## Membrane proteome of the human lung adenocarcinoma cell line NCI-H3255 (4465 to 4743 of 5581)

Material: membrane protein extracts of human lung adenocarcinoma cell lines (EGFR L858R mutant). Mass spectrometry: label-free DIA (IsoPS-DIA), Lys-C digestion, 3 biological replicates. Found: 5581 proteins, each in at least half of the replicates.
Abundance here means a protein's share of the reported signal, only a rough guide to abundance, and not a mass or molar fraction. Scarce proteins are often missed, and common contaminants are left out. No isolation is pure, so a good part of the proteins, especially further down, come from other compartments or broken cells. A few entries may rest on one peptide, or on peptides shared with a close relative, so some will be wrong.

DTNB: 7.6 ppm, known location: cytoplasm and postsynaptic density; KLB: 7.6 ppm, known location: cell membrane; ANO1: 7.5 ppm, known location: apical cell membrane and presynapse; CROT: 7.5 ppm, known location: peroxisome; CCNB1: 7.5 ppm, known location: cytoplasm and nucleus; MRM3: 7.5 ppm, known location: mitochondrion; CBX5: 7.5 ppm, known location: nucleus and chromosome; FAM120C: 7.5 ppm; STK33: 7.5 ppm, known location: cytoplasm and cytoskeleton; SARG: 7.5 ppm, known location: cytoplasm; AAK1: 7.5 ppm, known location: cell membrane and membrane; RMDN1: 7.5 ppm, known location: cytoplasm and cytoskeleton; SLC1A1: 7.5 ppm, known location: cell membrane and apical cell membrane; JRKL: 7.5 ppm, known location: nucleus; GPAM: 7.5 ppm, known location: mitochondrion.
AKR1A1: 7.5 ppm, known location: cytoplasm and cytosol; VILL: 7.5 ppm; STRIP1: 7.5 ppm, known location: cytoplasm; SMIM26: 7.5 ppm, known location: mitochondrion; EIF2B4: 7.4 ppm, known location: cytoplasm and cytosol; AP3S1: 7.4 ppm, known location: Golgi and cytoplasmic vesicle membrane; LY6K: 7.4 ppm, known location: secreted and cytoplasm; WASHC4: 7.4 ppm, known location: early endosome; HIBCH: 7.4 ppm, known location: mitochondrion; CALCRL: 7.4 ppm, known location: cell membrane; TGM2: 7.4 ppm, known location: cytoplasm and cytosol; CDC45: 7.4 ppm, known location: nucleus and chromosome; FASTKD2: 7.4 ppm, known location: mitochondrion; WBP11: 7.4 ppm, known location: nucleus and cytoplasm; TOE1: 7.4 ppm, known location: nucleus and nucleolus.
TMC7: 7.4 ppm, known location: membrane; METAP2: 7.4 ppm, known location: cytoplasm; GEMIN4: 7.4 ppm, known location: cytoplasm and nucleus; TCTN2: 7.4 ppm, known location: membrane and cytoplasm; GMPR2: 7.4 ppm; NOM1: 7.4 ppm, known location: nucleus and nucleolus; MACROH2A2: 7.4 ppm, known location: nucleus and chromosome; NDUFA5: 7.4 ppm, known location: mitochondrion; FAM83H: 7.4 ppm, known location: cytoplasm and cytoskeleton; EHD2: 7.3 ppm, known location: cell membrane and membrane; RB1CC1: 7.3 ppm, known location: nucleus and cytoplasm; DBT: 7.3 ppm, known location: mitochondrion; PUS7: 7.3 ppm, known location: nucleus; VPS37A: 7.3 ppm, known location: late endosome membrane and nucleus; TFIP11: 7.3 ppm, known location: cytoplasm and nucleus.
ETNK1: 7.3 ppm, known location: cytoplasm; HEATR5B: 7.3 ppm, known location: cytoplasm and perinuclear region; ATAD2: 7.3 ppm, known location: nucleus; CCDC88A: 7.3 ppm, known location: cell membrane and cytoplasm; KIF21A: 7.3 ppm, known location: cytoplasm and cytoskeleton; RPF2: 7.2 ppm, known location: nucleus and nucleolus; SPRING1: 7.2 ppm, known location: Golgi; TDP1: 7.2 ppm, known location: nucleus and cytoplasm; RPLP1: 7.2 ppm; ATP6V1F: 7.2 ppm, known location: cytoplasmic vesicle and secretory vesicle; PCCA: 7.2 ppm, known location: mitochondrion; DHX37: 7.2 ppm, known location: nucleus and nucleolus; RBMX2: 7.2 ppm, known location: nucleus; MED20: 7.2 ppm, known location: nucleus; MAGEA10: 7.2 ppm, known location: nucleus.
PSMB8: 7.2 ppm, known location: cytoplasm and nucleus; NAGA: 7.2 ppm, known location: lysosome; NUBPL: 7.2 ppm, known location: mitochondrion; WWP2: 7.2 ppm, known location: nucleus; POLR2J/POLR2J2/POLR2J3: 7.1 ppm, known location: nucleus; SUPT6H: 7.1 ppm, known location: nucleus; MFSD4B: 7.1 ppm, known location: apical cell membrane; GATM: 7.1 ppm, known location: mitochondrion and cytoplasm; ZC3H7A: 7.1 ppm, known location: nucleus; SLC43A2: 7.1 ppm, known location: cell membrane and basolateral cell membrane; PSD3: 7.1 ppm, known location: cell membrane and cell projection; NEFL: 7.1 ppm, known location: cell projection and axon; SART3: 7.1 ppm, known location: nucleus and nucleoplasm; NECTIN3: 7.1 ppm, known location: cell membrane and postsynaptic cell membrane; DUSP22: 7.1 ppm, known location: cytoplasm.
THOC7: 7.1 ppm, known location: cytoplasm and nucleus; SULT2B1: 7.1 ppm, known location: cytoplasm and cytosol; NRBP1: 7.1 ppm, known location: cytoplasm and cell cortex; DNAJC21: 7.1 ppm, known location: cytoplasm and nucleus; IRAK1: 7.1 ppm, known location: cytoplasm and nucleus; KIFBP: 7.1 ppm, known location: cytoplasm and cytoskeleton; URB2: 7 ppm, known location: nucleus and nucleolus; USP15: 7 ppm, known location: cytoplasm and nucleus; PCGF2: 7 ppm, known location: nucleus; NSFL1C: 7 ppm, known location: nucleus and Golgi; APPL2: 7 ppm, known location: early endosome membrane and nucleus; UBR5: 7 ppm, known location: nucleus and cytoplasm; DHX16: 7 ppm, known location: nucleus and nucleoplasm; TRIM5: 7 ppm, known location: cytoplasm and nucleus; NDUFS5: 7 ppm, known location: mitochondrion.
TFB2M: 7 ppm, known location: mitochondrion; ZMYM3: 7 ppm, known location: nucleus; NUP88: 7 ppm, known location: nucleus and nuclear pore complex; REPIN1: 7 ppm, known location: nucleus and cytoplasm; SDC2: 7 ppm, known location: membrane; UBE3B: 6.9 ppm, known location: postsynaptic density; TMEM161A: 6.9 ppm, known location: membrane; H6PD: 6.9 ppm, known location: endoplasmic reticulum; CLTB: 6.9 ppm, known location: cytoplasmic vesicle membrane and membrane; ACBD4: 6.9 ppm; CIT: 6.9 ppm, known location: cytoplasm; USP8: 6.9 ppm, known location: cytoplasm and nucleus; CD99L2: 6.9 ppm, known location: cell membrane and cell junction; TXLNG: 6.9 ppm, known location: nucleus and cytoplasm; BDH1: 6.9 ppm, known location: mitochondrion.
SOS2: 6.9 ppm; NUF2: 6.9 ppm, known location: nucleus and chromosome; MPP1: 6.8 ppm, known location: cell membrane and cell projection; LIMCH1: 6.8 ppm, known location: cytoplasm and cytoskeleton; OSBPL2: 6.8 ppm, known location: cytoplasm and cytosol; RCC1: 6.8 ppm, known location: nucleus and chromosome; MYO5B: 6.8 ppm, known location: cytoplasm; CAVIN1: 6.8 ppm, known location: membrane and caveola; UBTF: 6.8 ppm, known location: nucleus and nucleolus; STK11: 6.8 ppm, known location: nucleus and cytoplasm; BPIFB1: 6.8 ppm, known location: secreted; MRPS21: 6.8 ppm, known location: mitochondrion; APRT: 6.8 ppm, known location: cytoplasm; WDFY1: 6.8 ppm, known location: early endosome; IFT56: 6.8 ppm, known location: cell projection and cilium.
MRPS16: 6.7 ppm, known location: mitochondrion; MSLN: 6.7 ppm, known location: cell membrane and Golgi; NHLRC3: 6.7 ppm, known location: secreted; TRAPPC9: 6.7 ppm, known location: Golgi and endoplasmic reticulum; CBX4: 6.7 ppm, known location: nucleus; RAD17: 6.7 ppm, known location: nucleus and chromosome; BMS1: 6.7 ppm, known location: nucleus and nucleolus; SMARCE1: 6.7 ppm, known location: nucleus; CRELD2: 6.7 ppm, known location: endoplasmic reticulum; SYTL2: 6.7 ppm, known location: cytoplasm and cell membrane; H3-4: 6.6 ppm, known location: nucleus and chromosome; PRPF4: 6.6 ppm, known location: nucleus; BCAR1: 6.6 ppm, known location: cell junction and focal adhesion; MPZL3: 6.6 ppm, known location: membrane; GTF3C4: 6.6 ppm, known location: nucleus.
HSPBP1: 6.6 ppm; TMEM14A: 6.6 ppm, known location: mitochondrion and endoplasmic reticulum; SYNJ1: 6.6 ppm, known location: cytoplasm and perinuclear region; SPRED2: 6.6 ppm, known location: cell membrane and cytoplasmic vesicle; ORC5: 6.6 ppm, known location: nucleus and chromosome; GUCD1: 6.6 ppm; CLCN4: 6.6 ppm, known location: early endosome membrane and late endosome membrane; TACO1: 6.6 ppm, known location: mitochondrion; RAPGEF1: 6.6 ppm, known location: early endosome; HDDC2: 6.6 ppm; NDUFC1: 6.6 ppm, known location: mitochondrion; UPK2: 6.6 ppm, known location: cell membrane; NAV1: 6.6 ppm, known location: cytoplasm and cytoskeleton; TTC19: 6.6 ppm, known location: mitochondrion; HAGH: 6.5 ppm, known location: mitochondrion and cytoplasm.
BCAT2: 6.5 ppm, known location: mitochondrion; MTO1: 6.5 ppm, known location: mitochondrion; PCMT1: 6.5 ppm, known location: cytoplasm and cytosol; PRRT1B: 6.5 ppm, known location: membrane; DCTN3: 6.5 ppm, known location: cytoplasm and cytoskeleton; HERC4: 6.5 ppm, known location: cytoplasm and cytosol; TSR3: 6.5 ppm, known location: cytoplasm; TMEM132A: 6.5 ppm, known location: Golgi and endoplasmic reticulum; LIMK2: 6.5 ppm, known location: cytoplasm and cytoskeleton; KIF11: 6.5 ppm, known location: cytoplasm and cytoskeleton; HELZ2: 6.5 ppm, known location: cytoplasm; DPF2: 6.5 ppm, known location: nucleus and cytoplasm; SUPT5H: 6.5 ppm, known location: nucleus; RALGAPA1: 6.5 ppm, known location: cytoplasm and nucleus; ARHGAP26: 6.5 ppm, known location: endosome membrane and cytoplasm.
TRMT11: 6.5 ppm, known location: cytoplasm; RBM27: 6.5 ppm, known location: cytoplasm and nucleus; WDR18: 6.5 ppm, known location: nucleus and nucleolus; CHCHD6: 6.4 ppm, known location: mitochondrion; SMIM11: 6.4 ppm, known location: membrane; RB1: 6.4 ppm, known location: nucleus and cytoplasm; TXNDC9: 6.4 ppm, known location: cytoplasm and nucleus; MRPS35: 6.4 ppm, known location: mitochondrion; MORC3: 6.4 ppm, known location: nucleus and nucleoplasm; RPS21: 6.4 ppm, known location: cytoplasm and cytosol; ATG7: 6.4 ppm, known location: cytoplasm and preautophagosomal structure; CLIP1: 6.4 ppm, known location: cytoplasm and cytoskeleton; ERCC4: 6.4 ppm, known location: nucleus and chromosome; TGFBR3: 6.4 ppm, known location: cell membrane and secreted; CPSF4: 6.4 ppm, known location: nucleus.
CNTRL: 6.4 ppm, known location: cytoplasm and cytoskeleton; MINPP1: 6.4 ppm, known location: endoplasmic reticulum and secreted; UGT1A6: 6.4 ppm, known location: microsome and endoplasmic reticulum; DCAF11: 6.4 ppm; SEMA5A: 6.3 ppm, known location: membrane; AVEN: 6.3 ppm, known location: endomembrane system; PALM2AKAP2: 6.3 ppm, known location: apical cell membrane; TAF6L: 6.3 ppm, known location: nucleus; INTS9: 6.3 ppm, known location: nucleus and cytoplasm; MX2: 6.3 ppm, known location: cytoplasm and nucleus; COG2: 6.3 ppm, known location: Golgi; SMARCC2: 6.3 ppm, known location: nucleus; PGM2: 6.3 ppm, known location: cytoplasm and cytosol; PTBP3: 6.3 ppm; STX2: 6.3 ppm, known location: membrane.
CLCN2: 6.3 ppm, known location: cell membrane and basolateral cell membrane; ADGRG2: 6.3 ppm, known location: apical cell membrane; GRB7: 6.3 ppm, known location: cytoplasm and cell junction; LAS1L: 6.3 ppm, known location: nucleus and nucleolus; GYS1: 6.3 ppm; DNTTIP2: 6.3 ppm, known location: nucleus and nucleolus; FAM171B: 6.2 ppm, known location: cytoplasmic granule and membrane; REXO4: 6.2 ppm, known location: nucleus and nucleolus; SAYSD1: 6.2 ppm, known location: endoplasmic reticulum and cytoplasmic vesicle membrane; KIFAP3: 6.2 ppm; AURKB: 6.2 ppm, known location: nucleus and chromosome; TRAPPC10: 6.2 ppm, known location: Golgi; RNF20: 6.2 ppm, known location: nucleus; STK11IP: 6.2 ppm, known location: cytoplasm; BEND3: 6.2 ppm, known location: nucleus and nucleolus.
CMC1: 6.2 ppm, known location: mitochondrion; FAM8A1: 6.2 ppm, known location: membrane; MCL1: 6.2 ppm, known location: membrane and cytoplasm; RUNDC1: 6.2 ppm; PRKD3/PRKD1/PRKD2: 6.2 ppm, known location: cytoplasm and membrane; NRF1: 6.2 ppm, known location: nucleus; PCGF1: 6.2 ppm, known location: nucleus; HPS3: 6.2 ppm, known location: cytoplasm and cytosol; TLR3: 6.2 ppm, known location: endoplasmic reticulum and endosome membrane; DYRK1A: 6.2 ppm, known location: nucleus; CLMN: 6.2 ppm, known location: membrane; MAPK7: 6.1 ppm, known location: cytoplasm and nucleus; PGAM5: 6.1 ppm, known location: mitochondrion; SMYD3: 6.1 ppm, known location: cytoplasm and nucleus; COBL: 6.1 ppm, known location: cell membrane and cytoplasm.
PIK3C3: 6.1 ppm, known location: midbody and late endosome; AASDHPPT: 6.1 ppm, known location: cytoplasm and cytosol; NOL4: 6.1 ppm, known location: nucleus and nucleolus; TOMM34: 6.1 ppm, known location: cytoplasm and mitochondrion; CDC42BPA: 6.1 ppm, known location: cytoplasm and cell projection; IK: 6.1 ppm, known location: nucleus and nucleoplasm; RPF1: 6.1 ppm, known location: nucleus and nucleolus; ISOC1: 6.1 ppm; TNFAIP1/KCTD13/KCTD10: 6.1 ppm, known location: cytoplasm and nucleus; MLH1: 6.1 ppm, known location: nucleus and chromosome; AREG: 6.1 ppm, known location: membrane; RASAL2: 6.1 ppm; TMEM242: 6.1 ppm, known location: mitochondrion; CHST2: 6.1 ppm, known location: Golgi; UBE2Z: 6.1 ppm, known location: cytoplasm and nucleus.
DLG5: 6.1 ppm, known location: cell junction and cell membrane; CTSS: 6.1 ppm, known location: lysosome and secreted; RPS19BP1: 6.1 ppm, known location: nucleus and nucleolus; WBP2: 6.1 ppm, known location: cytoplasm and nucleus; PRRC1: 6 ppm, known location: Golgi and cytoplasm; EMC9: 6 ppm, known location: endoplasmic reticulum; CGN: 6 ppm, known location: cell junction and tight junction; NT5C2: 6 ppm, known location: cytoplasm and cytosol; NR3C1: 6 ppm, known location: cytoplasm and nucleus; PLA2G7: 6 ppm, known location: secreted and extracellular space; NRDE2: 6 ppm, known location: nucleus and nucleolus; SMIM12: 6 ppm, known location: membrane; SNX33: 6 ppm, known location: cytoplasm and cytosol; GGPS1: 6 ppm, known location: cytoplasm and perinuclear region; PGAM2/PGAM1: 6 ppm.
SLC25A37: 6 ppm, known location: mitochondrion; FIGNL1: 6 ppm, known location: nucleus and cytoplasm; TMEM40: 5.9 ppm, known location: membrane; SASS6: 5.9 ppm, known location: cytoplasm and cytoskeleton; COG3: 5.9 ppm, known location: Golgi; FAM83A: 5.9 ppm, known location: cytoplasm; PLAU: 5.9 ppm, known location: secreted; STK39: 5.9 ppm, known location: cytoplasm and nucleus; PRIM2: 5.9 ppm; WDR5: 5.9 ppm, known location: nucleus; CUL7: 5.9 ppm, known location: cytoplasm and cytoskeleton; SUSD5: 5.9 ppm, known location: membrane; RTF1: 5.9 ppm, known location: nucleus and nucleoplasm; MAGI1: 5.9 ppm, known location: cell junction and tight junction; TUBG2: 5.8 ppm, known location: cytoplasm and cytoskeleton.
PHPT1: 5.8 ppm, known location: cytoplasm; C3: 5.8 ppm, known location: secreted and cell surface; CC2D1B: 5.8 ppm, known location: nucleus; NHLRC2: 5.8 ppm, known location: cytoplasm and cytosol; CTBP2: 5.8 ppm, known location: nucleus and synapse; UPF2: 5.8 ppm, known location: cytoplasm and perinuclear region; CDK12: 5.8 ppm, known location: nucleus; S1PR3: 5.8 ppm, known location: cell membrane; CCDC6: 5.8 ppm, known location: cytoplasm and cytoskeleton.